**RPT5B 26S proteasome regulatory subunit 6A homolog B in Arabidopsis thaliana**

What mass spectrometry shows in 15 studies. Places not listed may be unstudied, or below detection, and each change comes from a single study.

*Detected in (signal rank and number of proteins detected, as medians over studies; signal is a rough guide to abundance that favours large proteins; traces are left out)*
- root; no. 1600 of 7800 (2 studies, 1300 to 2000)
- seedling; no. 1500 of 5800 (5 studies, 770 to 3800)
- seed; no. 4800 of 7800 (1 study)

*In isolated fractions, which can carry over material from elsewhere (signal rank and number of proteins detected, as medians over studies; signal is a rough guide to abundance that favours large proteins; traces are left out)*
- cultured cells, clathrin-coated vesicles; no. 1000 of 3400 (1 study)

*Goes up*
- ctu2 mutant vs wild type, in roots of 15-day-old Arabidopsis thaliana seedlings: 1.6× (n=6)
- nitrogen starvation vs control with nitrogen, in atg5 knockout, in Arabidopsis thaliana plants: 1.9× (n=4)

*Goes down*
- carbon starvation vs control with carbon, in atg5 knockout, in Arabidopsis thaliana plants: 2.1× (n=4)
- carbon starvation vs control with carbon, in atg7 knockout, in Arabidopsis thaliana plants: 1.9× (n=4)

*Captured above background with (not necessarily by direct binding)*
- YFP-RH3 pull-down vs untransformed control, Pst DC3000 hrcC- inoculated, in anti-GFP pull-downs from leaves of adult Arabidopsis thaliana plants inoculated with Pseudomonas syringae pv. tomato DC3000 hrcC-: quantified only in RH3 hrcC- (n=3)
- YFP-RH3 pull-down vs untransformed control, Pst DC3000 (HopZ1a) inoculated, in anti-GFP pull-downs from leaves of adult Arabidopsis thaliana plants inoculated with Pseudomonas syringae pv. tomato DC3000 (HopZ1a): quantified only in RH3 HopZ1a (n=3)
- CASP1-TurboID vs cytosolic TurboID, in streptavidin pull-downs from roots of Arabidopsis thaliana seedlings fed biotin: quantified only in CASP1-TurboID (n=3)
- CASP1-TurboID vs plasma membrane TurboID (SYP122), in streptavidin pull-downs from roots of Arabidopsis thaliana seedlings fed biotin: quantified only in CASP1-TurboID (n=3)
- PAG1 pull-down vs untagged Col-0 control, both without ATP, in affinity purifications from Arabidopsis thaliana seedlings: 9× (n=3)
- RPT4a pull-down vs untagged Col-0 control, both without ATP, in affinity purifications from Arabidopsis thaliana seedlings: 85× (n=3)
- RPT4b pull-down vs untagged Col-0 control, both without ATP, in affinity purifications from Arabidopsis thaliana seedlings: 58× (n=3)
- PAG1 pull-down vs untagged Col-0 control, both with ATP, in affinity purifications from Arabidopsis thaliana seedlings: 16× (n=3)
- RPT4a pull-down vs untagged Col-0 control, both with ATP, in affinity purifications from Arabidopsis thaliana seedlings: 91× (n=3)
- BIN2-YFP-TurboID vs YFP-YFP-TurboID proximity labeling, in transgenic Arabidopsis thaliana seedlings expressing TurboID fusions, grown 16 days on 14N or 15N medium: 2.5× (n=2)